## Metabolites in shoots of an Arabidopsis thaliana Col line two minutes after transfer from high CO2 to ambient air

Two-week-old Arabidopsis thaliana shoots were analysed by gas chromatography–mass spectrometry after trimethylsilyl derivatization. The plants were grown in 0.2% CO2, which suppresses photorespiration, and were harvested two minutes after being moved to ambient air. They serve as the early reference point for a study of glycerate kinase (GLYK), the photorespiratory enzyme that converts glycerate to 3-phosphoglycerate. The metadata do not name a genotype for this line.

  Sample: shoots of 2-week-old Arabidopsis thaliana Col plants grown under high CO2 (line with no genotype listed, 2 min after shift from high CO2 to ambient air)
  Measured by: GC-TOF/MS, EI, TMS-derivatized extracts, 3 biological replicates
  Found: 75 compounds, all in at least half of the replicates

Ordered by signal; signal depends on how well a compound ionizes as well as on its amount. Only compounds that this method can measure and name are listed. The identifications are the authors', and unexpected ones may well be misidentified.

  Pyroglutamic acid
  Glucose
  Phosphoric acid
  Glutamine
  Sucrose
  Fructose
  Lysine
  Palmitic acid
  myo-Inositol
  Proline
  Fumaric acid
  Ornithine
  Glycerol 3-phosphate
  Malic acid
  3-Aminopiperidin-2-one
  Alanine
  Lumichrome
  Threonic acid
  Arginine
  Threonine
  Tryptamine
  alpha-Linolenic acid
  Glycine
  Aspartic acid
  Sinapic acid
  Valine
  Succinic acid
  Lactic acid
  Cystine
  beta-Sitosterol
  Threonic acid-1,4-lactone
  Shikimic acid
  Glutamic acid
  4-Aminobutyric acid
  Citric acid
  Ribose
  Trehalose
  Galactinol
  beta-Alanine
  myo-Inositol 1-phosphate
  Caffeic acid
  Quinic acid
  1,3-Diaminopropane
  Phenylalanine
  Methionine
  Mannose
  Galacturonic acid
  2-Oxoglutaric acid
  Nicotianamine
  Glyceric acid
  Isocitric acid
  Suberic acid
  Glycolic acid
  Phytol
  Isoleucine
  2-Hydroxypyridine
  Gluconic acid
  Serotonin
  Spermidine
  Leucine
  N-Acetylornithine
  Homoserine
  Histidine
  Glucose 6-phosphate
  Nicotinic acid
  Pipecolic acid
  Maltose
  Tryptophan
  Glutaric acid
  alpha-Tocopherol
  Raffinose
  Cysteine
  3-Hydroxybutyric acid
  Aconitic acid
  Fructose 6-phosphate

Sugars (glucose, sucrose, fructose), organic acids and amino acids such as glutamine and proline make up much of the top of the list, as expected for green tissue. Pyroglutamic acid partly forms from glutamine and glutamate during sample preparation, so its rank overstates how much is present in the plant. Signal in this kind of analysis depends on each compound's ionization and derivatization, so ranks between compounds are only approximate.